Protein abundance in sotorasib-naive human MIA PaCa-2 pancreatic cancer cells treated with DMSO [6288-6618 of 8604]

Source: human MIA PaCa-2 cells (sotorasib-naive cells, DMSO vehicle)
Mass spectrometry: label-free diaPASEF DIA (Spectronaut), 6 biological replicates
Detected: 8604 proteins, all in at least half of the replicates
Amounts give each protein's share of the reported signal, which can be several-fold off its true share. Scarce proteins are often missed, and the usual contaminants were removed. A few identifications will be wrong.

gene name	protein	amount (ppm)
MCOLN1	Mucolipin-1	6.2
TAF3	Transcription initiation factor TFIID subunit 3	6.2
SLC25A39	Mitochondrial glutathione transporter SLC25A39	6.2
FBXO21	F-box only protein 21	6.2
MMS22L	Protein MMS22-like	6.2
FBXO4	F-box only protein 4	6.2
HEATR6	HEAT repeat-containing protein 6	6.2
MED28	Mediator of RNA polymerase II transcription subunit 28	6.1
ATP9A	Probable phospholipid-transporting ATPase IIA	6.1
PRMT6	Protein arginine N-methyltransferase 6	6.1
LCMT2	tRNA wybutosine-synthesizing protein 4	6.1
CAPN13	Calpain-13	6.1
RECQL5	ATP-dependent DNA helicase Q5	6.1
ANKMY2	Ankyrin repeat and MYND domain-containing protein 2	6.1
TJP3	Tight junction protein ZO-3	6.1
FCSK	L-fucose kinase	6.1
KDM4A	Lysine-specific demethylase 4A	6.1
CIR1	Corepressor interacting with RBPJ 1	6.1
ICE1	Little elongation complex subunit 1	6.1
GPAM	Glycerol-3-phosphate acyltransferase 1, mitochondrial	6.1
STRADA	STE20-related kinase adapter protein alpha	6.1
GABPB1	GA-binding protein subunit beta-1	6.1
ANKRD40	Ankyrin repeat domain-containing protein 40	6.1
C1GALT1C1	C1GALT1-specific chaperone 1	6.1
PANK1	Pantothenate kinase 1	6.1
EPB41L3	Erythrocyte membrane protein band 4.1 like 3	6.1
OLFM4	Olfactomedin-4	6.1
IRS2	Insulin receptor substrate 2	6.1
CFTR	Cystic fibrosis transmembrane conductance regulator	6.1
KANSL3	KAT8 regulatory NSL complex subunit 3	6.1
ZBED3	Zinc finger BED domain-containing protein 3	6.1
PBX2	Pre-B-cell leukemia transcription factor 2	6.1
CIB1	Calcium and integrin-binding protein 1	6.1
CCNA2	Cyclin-A2	6.1
WASHC3	WASH complex subunit 3	6.1
EPDR1	Mammalian ependymin-related protein 1	6.1
TMPRSS4	Transmembrane protease serine 4	6.1
KCNQ1	Potassium voltage-gated channel subfamily KQT member 1	6.1
DPY19L1	Dpy-19 like C-mannosyltransferase 1	6.1
HOOK1	Protein Hook homolog 1	6.1
STK11	Serine/threonine-protein kinase STK11	6.1
NHSL3	NHS-like protein 3	6.1
FHIP1B	FHF complex subunit HOOK-interacting protein 1B	6.1
ADCK1	AarF domain-containing protein kinase 1	6.1
AP4E1	AP-4 complex subunit epsilon-1	6.1
WBP4	WW domain-binding protein 4	6.1
RC3H1	Roquin-1	6.1
AP4S1	AP-4 complex subunit sigma-1	6.1
SAPCD2	Suppressor APC domain-containing protein 2	6.1
PIK3CB	Phosphatidylinositol 4,5-bisphosphate 3-kinase catalytic subunit beta isoform	6
GRTP1	Growth hormone-regulated TBC protein 1	6
RPAP2	Putative RNA polymerase II subunit B1 CTD phosphatase RPAP2	6
SRGAP1	SLIT-ROBO Rho GTPase-activating protein 1	6
SPDL1	Protein Spindly	6
TSC22D4	TSC22 domain family protein 4	6
IFT74	Intraflagellar transport protein 74 homolog	6
MLH3	DNA mismatch repair protein Mlh3	6
CELF2	CUGBP Elav-like family member 2	6
VPS13D	Intermembrane lipid transfer protein VPS13D	6
RBMXL2	RNA-binding motif protein, X-linked-like-2	6
DENND11	DENN domain-containing protein 11	6
CCNL2	Cyclin-L2	6
ARID4A	AT-rich interactive domain-containing protein 4A	6
CD82	CD82 antigen	6
Mgu	Uroporphyrinogen-III synthase	6
RAB20	Ras-related protein Rab-20	6
TTF1	Transcription termination factor 1	6
FAM53C	Protein FAM53C	6
CAMKMT	Calmodulin-lysine N-methyltransferase	6
KAT14	Cysteine-rich protein 2-binding protein	6
ZNF22	Zinc finger protein 22	6
FBXL20	F-box/LRR-repeat protein 20	6
PSMB10	Proteasome subunit beta type-10	6
IL6ST	Interleukin-6 receptor subunit beta	6
MTCL1	Microtubule cross-linking factor 1	6
CASC3	Protein CASC3	6
AOC1	Diamine oxidase [copper-containing]	6
GALNT3	Polypeptide N-acetylgalactosaminyltransferase 3	6
LATS1	Serine/threonine-protein kinase LATS1	6
ATPSCKMT	ATP synthase subunit C lysine N-methyltransferase	6
ABCC3	ATP-binding cassette sub-family C member 3	6
CBX4	E3 SUMO-protein ligase CBX4	5.9
PPP6R2	Serine/threonine-protein phosphatase 6 regulatory subunit 2	5.9
OXR1	Oxidation resistance protein 1	5.9
AGO3	Protein argonaute-3	5.9
JAG2	Protein jagged-2	5.9
FBN1	Fibrillin-1	5.9
HEATR5A	HEAT repeat-containing protein 5A	5.9
PIK3R1	Phosphatidylinositol 3-kinase regulatory subunit alpha	5.9
SELENOH	Selenoprotein H	5.9
ELAPOR1	Endosome/lysosome-associated apoptosis and autophagy regulator 1	5.9
SMG6	Telomerase-binding protein EST1A	5.9
GINM1	Glycoprotein integral membrane protein 1	5.9
TFAP4	Transcription factor AP-4	5.9
S100A14	Protein S100-A14	5.9
SH3BGRL2	SH3 domain-binding glutamic acid-rich-like protein 2	5.9
CLCN2	Chloride channel protein 2	5.9
TRIT1	tRNA dimethylallyltransferase	5.9
TPPP	Tubulin polymerization-promoting protein	5.9
DPH6	Diphthine--ammonia ligase	5.9
SCAP	Sterol regulatory element-binding protein cleavage-activating protein	5.9
COMMD6	COMM domain-containing protein 6	5.9
AP1S3	AP-1 complex subunit sigma-3	5.9
RALGAPA2	Ral GTPase-activating protein subunit alpha-2	5.9
CFAP36	Cilia- and flagella-associated protein 36	5.9
RNF167	E3 ubiquitin-protein ligase RNF167	5.9
PRDM10	PR domain zinc finger protein 10	5.9
RGPD5	RANBP2-like and GRIP domain-containing protein 5/6	5.8
DPH7	Diphthine methyltransferase	5.8
TEP1	Telomerase protein component 1	5.8
MYL2	Myosin light chain 2	5.8
SLC2A6	Solute carrier family 2, facilitated glucose transporter member 6	5.8
MSL3	MSL complex subunit 3	5.8
SLC43A2	Large neutral amino acids transporter small subunit 4	5.8
ASPM	Abnormal spindle-like microcephaly-associated protein	5.8
TRIM3	Tripartite motif-containing protein 3	5.8
APOBEC3F	DNA dC->dU-editing enzyme APOBEC-3F	5.8
ANKS4B	Ankyrin repeat and SAM domain-containing protein 4B	5.8
MTCL2	Microtubule cross-linking factor 2	5.8
C1orf50	Uncharacterized protein C1orf50	5.8
ATP11B	Phospholipid-transporting ATPase IF	5.8
ZHX3	Zinc fingers and homeoboxes protein 3	5.8
SH3BP4	SH3 domain-binding protein 4	5.8
MCRIP2	MAPK regulated corepressor interacting protein 2	5.8
ERCC1	DNA excision repair protein ERCC-1	5.8
FAM98C	Protein FAM98C	5.8
TMEM131L	Transmembrane protein 131-like	5.8
RASAL3	RAS protein activator like-3	5.8
PPP3CB	Serine/threonine-protein phosphatase 2B catalytic subunit beta isoform	5.8
GSTCD	Glutathione S-transferase C-terminal domain-containing protein	5.8
ATXN7L3B	Ataxin-7-like protein 3B	5.8
SPINDOC	Spindlin interactor and repressor of chromatin-binding protein	5.8
CNKSR1	Connector enhancer of kinase suppressor of ras 1	5.8
PTPRD	Receptor-type tyrosine-protein phosphatase delta	5.8
GXYLT1	Glucoside xylosyltransferase 1	5.8
TMEM181	Transmembrane protein 181	5.8
ERRFI1	ERBB receptor feedback inhibitor 1	5.7
EPC1	Enhancer of polycomb homolog 1	5.7
ASRGL1	Isoaspartyl peptidase/L-asparaginase	5.7
C1GALT1	Glycoprotein-N-acetylgalactosamine 3-beta-galactosyltransferase 1	5.7
MON1B	Vacuolar fusion protein MON1 homolog B	5.7
POLR3K	DNA-directed RNA polymerase III subunit RPC10	5.7
RB1CC1	RB1-inducible coiled-coil protein 1	5.7
MIER1	Mesoderm induction early response protein 1	5.7
ACBD6	Acyl-CoA-binding domain-containing protein 6	5.7
STARD5	StAR-related lipid transfer protein 5	5.7
DNAH17	Dynein axonemal heavy chain 17	5.7
STBD1	Starch-binding domain-containing protein 1	5.7
RTTN	Rotatin	5.7
ENTPD5	Nucleoside diphosphate phosphatase ENTPD5	5.7
SYNJ2	Synaptojanin-2	5.7
CORO2A	Coronin-2A	5.7
ZNF524	Zinc finger protein 524	5.7
GDA	Guanine deaminase	5.7
ZFY	Zinc finger Y-chromosomal protein	5.7
MTMR10	Myotubularin-related protein 10	5.7
SMPD1	Sphingomyelin phosphodiesterase	5.7
HGD	Homogentisate 1,2-dioxygenase	5.7
SAP30L	Histone deacetylase complex subunit SAP30L	5.7
CDH1	Cadherin-1	5.7
VEZT	Vezatin	5.7
CCDC88A	Girdin	5.7
PAFAH2	Platelet-activating factor acetylhydrolase 2, cytoplasmic	5.7
ANKRD46	Ankyrin repeat domain-containing protein 46	5.7
PSMB9	Proteasome subunit beta type-9	5.7
ARL15	ADP-ribosylation factor-like protein 15	5.7
SERPINE1	Plasminogen activator inhibitor 1	5.7
OFD1	Centriole and centriolar satellite protein OFD1	5.7
DDR1	Epithelial discoidin domain-containing receptor 1	5.7
CSNK1G2	Casein kinase I isoform gamma-2	5.7
ST7	Suppression of tumorigenicity 7	5.7
PTP4A1	Protein tyrosine phosphatase type IVA 1	5.7
SP3	Transcription factor Sp3	5.7
ABHD4	(Lyso)-N-acylphosphatidylethanolamine lipase	5.7
DNAJC21	DnaJ homolog subfamily C member 21	5.7
PKN1	Serine/threonine-protein kinase N1	5.7
HACD1	Very-long-chain (3R)-3-hydroxyacyl-CoA dehydratase 1	5.6
SMIM11	Small integral membrane protein 11	5.6
ZFAND6	AN1-type zinc finger protein 6	5.6
RAP1GAP	Rap1 GTPase-activating protein 1	5.6
CCDC186	Coiled-coil domain-containing protein 186	5.6
LRIF1	Ligand-dependent nuclear receptor-interacting factor 1	5.6
RHBDF2	Inactive rhomboid protein 2	5.6
POP5	Ribonuclease P/MRP protein subunit POP5	5.6
SEL1L3	Protein sel-1 homolog 3	5.6
FAM210B	Protein FAM210B, mitochondrial	5.6
POT1	Protection of telomeres protein 1	5.6
PALLD	Palladin	5.6
CRIP1	Cysteine-rich protein 1	5.6
GALNT7	N-acetylgalactosaminyltransferase 7	5.6
UBE3D	E3 ubiquitin-protein ligase E3D	5.6
SRSF8	Serine/arginine-rich splicing factor 8	5.6
SEZ6L2	Seizure 6-like protein 2	5.6
LOXL2	Lysyl oxidase homolog 2	5.6
DHX34	Probable ATP-dependent RNA helicase DHX34	5.6
OBI1	ORC ubiquitin ligase 1	5.6
RBL1	Retinoblastoma-like protein 1	5.6
CYP3A4	Cytochrome P450 3A4	5.6
GRAMD4	GRAM domain-containing protein 4	5.6
DUSP23	Dual specificity protein phosphatase 23	5.6
HAAO	3-hydroxyanthranilate 3,4-dioxygenase	5.6
TARBP2	RISC-loading complex subunit TARBP2	5.6
WRAP73	WD repeat containing, antisense to TP73	5.6
PAAT	ATPase PAAT	5.6
TGFBI	Transforming growth factor-beta-induced protein ig-h3	5.6
USP40	Ubiquitin specific peptidase 40	5.6
HNF4A	Hepatocyte nuclear factor 4-alpha	5.6
PARP14	Protein mono-ADP-ribosyltransferase PARP14	5.6
CLSTN1	Calsyntenin-1	5.6
BACE2	Beta-secretase 2	5.6
ANK3	Ankyrin-3	5.6
LDAF1	Lipid droplet assembly factor 1	5.6
BMP2K	BMP-2-inducible protein kinase	5.5
BRD7	Bromodomain-containing protein 7	5.5
TRAPPC10	Trafficking protein particle complex subunit 10	5.5
C1orf198	Uncharacterized protein C1orf198	5.5
IKBKG	NF-kappa-B essential modulator	5.5
UGT1A1	UDP-glucuronosyltransferase 1A1	5.5
LZTR1	Leucine-zipper-like transcriptional regulator 1	5.5
FHIP2A	FHF complex subunit HOOK interacting protein 2A	5.5
GRHL2	Grainyhead-like protein 2 homolog	5.5
DACH1	Dachshund homolog 1	5.5
KDM3A	Lysine-specific demethylase 3A	5.5
CRTC2	CREB-regulated transcription coactivator 2	5.5
BLM	RecQ-like DNA helicase BLM	5.5
GPRC5C	G-protein coupled receptor family C group 5 member C	5.5
USP30	Ubiquitin carboxyl-terminal hydrolase 30	5.5
ABHD13	Protein ABHD13	5.5
CBX6	Chromobox protein homolog 6	5.5
LENG1	Leukocyte receptor cluster member 1	5.5
RAMAC	RNA guanine-N7 methyltransferase activating subunit	5.5
FGFR1OP2	FGFR1 oncogene partner 2	5.5
PUSL1	tRNA pseudouridine synthase-like 1	5.5
SCAI	Protein SCAI	5.5
SIX4	Homeobox protein SIX4	5.5
BRCA2	Breast cancer type 2 susceptibility protein	5.5
RLIG1	RNA ligase 1	5.5
CEP85	Centrosomal protein of 85 kDa	5.5
SUOX	Sulfite oxidase, mitochondrial	5.5
GIGYF1	GRB10-interacting GYF protein 1	5.4
REXO1	RNA exonuclease 1 homolog	5.4
BICRA	BRD4-interacting chromatin-remodeling complex-associated protein	5.4
RAI14	Ankycorbin	5.4
SNRNP35	U11/U12 small nuclear ribonucleoprotein 35 kDa protein	5.4
COL6A3	Collagen alpha-3(VI) chain	5.4
SPAG1	Sperm-associated antigen 1	5.4
PTPN3	Tyrosine-protein phosphatase non-receptor type 3	5.4
WDR83	WD repeat domain-containing protein 83	5.4
FAM171A1	Protein FAM171A1	5.4
SEPSECS	O-phosphoseryl-tRNA(Sec) selenium transferase	5.4
TGIF1	Homeobox protein TGIF1	5.4
ARHGAP26	Rho GTPase-activating protein 26	5.4
SATB2	DNA-binding protein SATB	5.4
DPY19L4	Probable C-mannosyltransferase DPY19L4	5.4
ERAP2	Endoplasmic reticulum aminopeptidase 2	5.4
PSRC1	Proline/serine-rich coiled-coil protein 1	5.4
ERCC4	DNA repair endonuclease XPF	5.4
EEPD1	Endonuclease/exonuclease/phosphatase family domain-containing protein 1	5.4
EXOG	Nuclease EXOG, mitochondrial	5.4
PAPOLG	Poly(A) polymerase gamma	5.4
ZWINT	Outer kinetochore KNL1 complex subunit ZWINT	5.4
KANK2	KN motif and ankyrin repeat domain-containing protein 2	5.4
TP53I11	Tumor protein p53-inducible protein 11	5.4
CCDC102A	Coiled-coil domain-containing protein 102A	5.4
KMT2C	Histone-lysine N-methyltransferase 2C	5.4
ZFAND5	AN1-type zinc finger protein 5	5.4
CARNMT1	Carnosine N-methyltransferase	5.4
ALS2	Alsin	5.4
BNIP3L	BCL2/adenovirus E1B 19 kDa protein-interacting protein 3-like	5.4
FBXW5	F-box/WD repeat-containing protein 5	5.4
SMG5	Nonsense-mediated mRNA decay factor SMG5	5.4
CYB561	Transmembrane ascorbate-dependent reductase CYB561	5.4
PRUNE2	Protein prune homolog 2	5.4
NOX1	NADPH oxidase 1	5.4
DPP8	Dipeptidyl peptidase 8	5.4
DAB2	Disabled homolog 2	5.3
TBC1D20	TBC1 domain family member 20	5.3
CHURC1	Protein Churchill	5.3
FAM83B	Protein FAM83B	5.3
NKIRAS1	NF-kappa-B inhibitor-interacting Ras-like protein 1	5.3
COMMD3-BMI1	COMMD3-BMI1 readthrough	5.3
KDM4B	Lysine-specific demethylase 4B	5.3
ZNF292	Zinc finger protein 292	5.3
TRIM2	Tripartite motif-containing protein 2	5.3
ERBB3	Receptor tyrosine-protein kinase erbB-3	5.3
TSPAN4	Tetraspanin-4	5.3
DNAH7	Dynein axonemal heavy chain 7	5.3
PPFIBP2	Liprin-beta-2	5.3
NRSN2	Neurensin-2	5.3
NFATC3	Nuclear factor of activated T-cells, cytoplasmic 3	5.3
GLIPR2	Golgi-associated plant pathogenesis-related protein 1	5.3
CEBPB	CCAAT/enhancer-binding protein beta	5.3
ARF1	ADP-ribosylation factor 1	5.3
ALCAM	CD166 antigen	5.3
OGFOD3	2-oxoglutarate and iron-dependent oxygenase domain-containing protein 3	5.3
STAT2	Signal transducer and activator of transcription 2	5.3
SZT2	KICSTOR complex protein SZT2	5.3
TMEM63B	Mechanosensitive cation channel TMEM63B	5.3
LCN2	Neutrophil gelatinase-associated lipocalin	5.3
CTBS	Di-N-acetylchitobiase	5.3
CAMK1	Calcium/calmodulin-dependent protein kinase type 1	5.3
PHAF1	Phagosome assembly factor 1	5.3
GTPBP2	GTP-binding protein 2	5.3
RAB17	Ras-related protein Rab-17	5.3
COX6A1	Cytochrome c oxidase subunit 6A1, mitochondrial	5.3
MSANTD2	Myb/SANT-like DNA-binding domain-containing protein 2	5.3
HAUS3	HAUS augmin-like complex subunit 3	5.3
RALGPS1	Ras-specific guanine nucleotide-releasing factor RalGPS1	5.3
DNAAF2	Protein kintoun	5.3
TTPAL	Alpha-tocopherol transfer protein-like	5.3
RAB39A	Ras-related protein Rab-39A	5.3
RTL8A	Retrotransposon Gag-like protein 8A	5.3
JMY	Junction-mediating and -regulatory protein	5.3
TSPAN15	Tetraspanin-15	5.3
CGREF1	Cell growth regulator with EF hand domain protein 1	5.3
MFGE8	Lactadherin	5.2
SPIRE1	Protein spire homolog 1	5.2
IRF6	Interferon regulatory factor 6	5.2
CRACR2A	EF-hand calcium-binding domain-containing protein 4B	5.2
PHF20L1	PHD finger protein 20-like protein 1	5.2
CRIM1	Cysteine-rich motor neuron 1 protein	5.2
TUBGCP6	Gamma-tubulin complex component 6	5.2
KANSL2	KAT8 regulatory NSL complex subunit 2	5.2
TXN2	Thioredoxin, mitochondrial	5.2
B4GALT4	Beta-1,4-galactosyltransferase 4	5.2
ARFGEF3	Brefeldin A-inhibited guanine nucleotide-exchange protein 3	5.2
MAP3K11	Mitogen-activated protein kinase kinase kinase 11	5.2
ESPL1	Separin	5.2
SIKE1	Suppressor of IKBKE 1	5.2
SPG11	Spatacsin	5.2
NAAA	N-acylethanolamine-hydrolyzing acid amidase	5.2